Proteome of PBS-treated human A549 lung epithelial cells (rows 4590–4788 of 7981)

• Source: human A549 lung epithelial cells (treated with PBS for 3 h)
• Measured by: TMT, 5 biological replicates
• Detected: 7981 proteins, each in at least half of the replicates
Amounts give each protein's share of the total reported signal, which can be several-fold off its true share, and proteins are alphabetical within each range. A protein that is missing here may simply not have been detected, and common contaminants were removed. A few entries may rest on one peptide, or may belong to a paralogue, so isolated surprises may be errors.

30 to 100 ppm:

| gene | description |
| --- | --- |
| A2A3H9 |  |
| A7MD49 |  |
| A8K044 |  |
| A8MZM5 |  |
| ADISSP | Adipose-secreted signaling protein |
| ALKBH2 | DNA oxidative demethylase ALKBH2 |
| ALMS1 | Centrosome-associated protein ALMS1 |
| ARHGEF11 | Rho guanine nucleotide exchange factor 11 |
| ARID3A | AT-rich interactive domain-containing protein 3A |
| ARPC5L | Actin-related protein 2/3 complex subunit 5-like protein |
| ATG4B | Cysteine protease ATG4B |
| ATP7A | Copper-transporting ATPase 1 |
| AURKB | Aurora kinase B |
| B2RAF1 |  |
| B4DGM2 |  |
| B7Z848 |  |
| BCKDK | Branched-chain alpha-ketoacid dehydrogenase kinase |
| BID | BH3-interacting domain death agonist |
| BLOC1S1 | Biogenesis of lysosome-related organelles complex 1 subunit 1 |
| BOD1 | Biorientation of chromosomes in cell division protein 1 |
| BRD1 | Bromodomain-containing protein 1 |
| BTBD1 | BTB/POZ domain-containing protein 1 |
| C9J2F8 |  |
| CABP7 | Calcium-binding protein 7 |
| CCND1 | G1/S-specific cyclin-D1 |
| CEP112 | Centrosomal protein of 112 kDa |
| CEP170B | Centrosomal protein of 170 kDa protein B |
| CEP192 | Centrosomal protein of 192 kDa |
| CERS2 | Ceramide synthase 2 |
| CETN3 | Centrin-3 |
| CKAP2L | Cytoskeleton-associated protein 2-like |
| CNOT4 | CCR4-NOT transcription complex subunit 4 |
| COMMD8 | COMM domain-containing protein 8 |
| COX15 | Heme A synthase COX15 |
| CPEB2 | Cytoplasmic polyadenylation element-binding protein 2 |
| CREBBP | CREB-binding protein |
| CTSZ | Cathepsin Z |
| CYP20A1 | Cytochrome P450 20A1 |
| CYTIP | Cytohesin-interacting protein |
| DESI2 | Deubiquitinase DESI2 |
| DHRS1 | Dehydrogenase/reductase SDR family member 1 |
| DHX32 | Putative pre-mRNA-splicing factor ATP-dependent RNA helicase DHX32 |
| DHX35 | Probable ATP-dependent RNA helicase DHX35 |
| DMAC2L | ATP synthase subunit s, mitochondrial |
| DNAJC5 | DnaJ homolog subfamily C member 5 |
| EDARADD | Ectodysplasin-A receptor-associated adapter protein |
| EDRF1 | Erythroid differentiation-related factor 1 |
| ELP2 | Elongator complex protein 2 |
| ERCC5 | DNA excision repair protein ERCC-5 |
| F6WBS8 |  |
| FADD | FAS-associated death domain protein |
| FAM83D | Protein FAM83D |
| FAM83H | Protein FAM83H |
| GALNT10 | Polypeptide N-acetylgalactosaminyltransferase 10 |
| GALNT7 | N-acetylgalactosaminyltransferase 7 |
| GAN | Gigaxonin |
| GEMIN6 | Gem-associated protein 6 |
| GHDC | GH3 domain-containing protein |
| GOLGA7 | Golgin subfamily A member 7 |
| GPAT4 | Glycerol-3-phosphate acyltransferase 4 |
| GPN1 | GPN-loop GTPase 1 |
| GPRC5C | G-protein coupled receptor family C group 5 member C |
| GSKIP | GSK3B-interacting protein |
| GTF2A2 | Transcription initiation factor IIA subunit 2 |
| GTF2H1 | General transcription factor IIH subunit 1 |
| GTF2H5 | General transcription factor IIH subunit 5 |
| GUSB | Beta-glucuronidase |
| H1-3 | Histone H1.3 |
| HDGFL3 | Hepatoma-derived growth factor-related protein 3 |
| HOMER1 | Homer protein homolog 1 |
| hsa:1824 |  |
| hsa:4913 |  |
| hsa:497661 |  |
| hsa:51258 |  |
| hsa:64763 |  |
| hsa:92092 |  |
| hsa:9482 |  |
| IBTK | Inhibitor of Bruton tyrosine kinase |
| IFIT5 | Interferon-induced protein with tetratricopeptide repeats 5 |
| IFT20 | Intraflagellar transport protein 20 homolog |
| IMPA2 | Inositol monophosphatase 2 |
| INO80E | INO80 complex subunit E |
| KDM3A | Lysine-specific demethylase 3A |
| KSR1 | Kinase suppressor of Ras 1 |
| LIN28B | Protein lin-28 homolog B |
| MAFG | Transcription factor MafG |
| MAPKAPK3 | MAP kinase-activated protein kinase 3 |
| MAPT | Microtubule-associated protein tau |
| MED22 | Mediator of RNA polymerase II transcription subunit 22 |
| MED9 | Mediator of RNA polymerase II transcription subunit 9 |
| METTL17 | Ribosome assembly protein METTL17, mitochondrial |
| MIF | Macrophage migration inhibitory factor |
| MRPL42 | Large ribosomal subunit protein mL42 |
| MRPL43 | Large ribosomal subunit protein mL43 |
| MTFR2 | Mitochondrial fission regulator 2 |
| MTMR1 | Phosphatidylinositol-3-phosphate phosphatase MTMR1 |
| MTMR6 | Phosphatidylinositol-3,5-bisphosphate 3-phosphatase MTMR6 |
| MTSS2 | Protein MTSS 2 |
| NAA38 | N-alpha-acetyltransferase 38, NatC auxiliary subunit |
| NACA4P | Putative nascent polypeptide-associated complex subunit alpha-like protein |
| NARS2 | Asparaginyl-tRNA synthetase |
| NCOA4 | Nuclear receptor coactivator 4 |
| NFKBIB | NF-kappa-B inhibitor beta |
| NOP10 | H/ACA ribonucleoprotein complex subunit 3 |
| NR2C2AP | Nuclear receptor 2C2-associated protein |
| NRAS | GTPase NRas |
| NRF1 | Nuclear respiratory factor 1 |
| NUBP2 | Cytosolic Fe-S cluster assembly factor NUBP2 |
| PAPOLG | Poly(A) polymerase gamma |
| PDLIM2 | PDZ and LIM domain protein 2 |
| PDSS1 | All trans-polyprenyl-diphosphate synthase PDSS1 |
| PDSS2 | All trans-polyprenyl-diphosphate synthase PDSS2 |
| PFKFB3 | 6-phosphofructo-2-kinase/fructose-2,6-bisphosphatase 3 |
| PGGT1B | Geranylgeranyl transferase type-1 subunit beta |
| PKMYT1 | Membrane-associated tyrosine- and threonine-specific cdc2-inhibitory kinase |
| PKP4 | Plakophilin-4 |
| PLCB4 | 1-phosphatidylinositol 4,5-bisphosphate phosphodiesterase beta-4 |
| PLGRKT | Plasminogen receptor (KT) |
| PLP2 | Proteolipid protein 2 |
| POFUT2 | GDP-fucose protein O-fucosyltransferase 2 |
| POGK | Pogo transposable element with KRAB domain |
| POGLUT2 | Protein O-glucosyltransferase 2 |
| PON3 | Serum paraoxonase/lactonase 3 |
| PPIC | Peptidyl-prolyl cis-trans isomerase C |
| PPP1R35 | Protein phosphatase 1 regulatory subunit 35 |
| PPP2R5C | Serine/threonine-protein phosphatase 2A 56 kDa regulatory subunit gamma isoform |
| PRELID3B | PRELI domain containing protein 3B |
| PRR14L | Protein PRR14L |
| PRUNE1 | Exopolyphosphatase PRUNE1 |
| PTPN9 | Tyrosine-protein phosphatase non-receptor type 9 |
| PTS | 6-pyruvoyl tetrahydrobiopterin synthase |
| RAB11FIP2 | Rab11 family-interacting protein 2 |
| RAB22A | Ras-related protein Rab-22A |
| RAB4A | Ras-related protein Rab-4A |
| RALBP1 | RalA-binding protein 1 |
| RBL1 | Retinoblastoma-like protein 1 |
| REL | Proto-oncogene c-Rel |
| RGPD8 | RANBP2-like and GRIP domain-containing protein 8 |
| RINT1 | RAD50-interacting protein 1 |
| RMC1 | Regulator of MON1-CCZ1 complex |
| RNF10 | E3 ubiquitin-protein ligase RNF10 |
| RPUSD3 | Mitochondrial mRNA pseudouridine synthase RPUSD3 |
| RTN3 | Reticulon-3 |
| SCRN2 | Secernin-2 |
| SDHAF2 | Succinate dehydrogenase assembly factor 2, mitochondrial |
| SEPHS2 | Selenide, water dikinase 2 |
| SEPTIN8 | Septin-8 |
| SGK2 | Serine/threonine-protein kinase Sgk2 |
| SLC12A4 | Solute carrier family 12 member 4 |
| SLC1A4 | Neutral amino acid transporter A |
| SLC25A15 | Mitochondrial ornithine transporter 1 |
| SLC25A20 | Mitochondrial carnitine/acylcarnitine carrier protein |
| SLC2A3 | Solute carrier family 2, facilitated glucose transporter member 3 |
| SLC7A1 | High affinity cationic amino acid transporter 1 |
| SMG6 | Telomerase-binding protein EST1A |
| SMG7 | Nonsense-mediated mRNA decay factor SMG7 |
| SOAT1 | Sterol O-acyltransferase 1 |
| SPCS3 | Signal peptidase complex subunit 3 |
| SQLE | Squalene monooxygenase |
| TAF8 | Transcription initiation factor TFIID subunit 8 |
| TANGO6 | Transport and Golgi organization protein 6 homolog |
| TBC1D22A | TBC1 domain family member 22A |
| TBP | TATA-box-binding protein |
| TCP11L1 | T-complex protein 11-like protein 1 |
| THG1L | Probable tRNA(His) guanylyltransferase |
| TIMMDC1 | Complex I assembly factor TIMMDC1, mitochondrial |
| TIMP1 | Metalloproteinase inhibitor 1 |
| TJP3 | Tight junction protein ZO-3 |
| TLN2 | Talin-2 |
| TM9SF1 | Transmembrane 9 superfamily member 1 |
| TM9SF4 | Transmembrane 9 superfamily member 4 |
| TMCO3 | Transmembrane and coiled-coil domain-containing protein 3 |
| TMEM30A | Cell cycle control protein 50A |
| TOR3A | Torsin-3A |
| TPMT | Thiopurine S-methyltransferase |
| TRIM11 | E3 ubiquitin-protein ligase TRIM11 |
| TRMT10A | tRNA methyltransferase 10 homolog A |
| TRNAU1AP | tRNA selenocysteine 1-associated protein 1 |
| TTC13 | Tetratricopeptide repeat protein 13 |
| TTPAL | Alpha-tocopherol transfer protein-like |
| TUT7 | Terminal uridylyltransferase 7 |
| UBE3C | Ubiquitin-protein ligase E3C |
| UBXN2B | UBX domain-containing protein 2B |
| UBXN6 | UBX domain-containing protein 6 |
| UHRF2 | E3 ubiquitin-protein ligase UHRF2 |
| UPP1 | Uridine phosphorylase 1 |
| USF2 | Upstream stimulatory factor 2 |
| USP19 | Ubiquitin carboxyl-terminal hydrolase 19 |
| USP48 | Ubiquitin carboxyl-terminal hydrolase 48 |
| WARS2 | Tryptophan--tRNA ligase, mitochondrial |
| WASF1 | Actin-binding protein WASF1 |
| WASHC2A | WASH complex subunit 2A |
| YIPF3 | Protein YIPF3 |
| ZBTB8OS | Protein archease |
| ZC3H8 | Zinc finger CCCH domain-containing protein 8 |
| ZCCHC7 | Zinc finger CCHC domain-containing protein 7 |
| ZNF384 | Zinc finger protein 384 |
| ZNF512B | Zinc finger protein 512B |
| ZNF800 | Zinc finger protein 800 |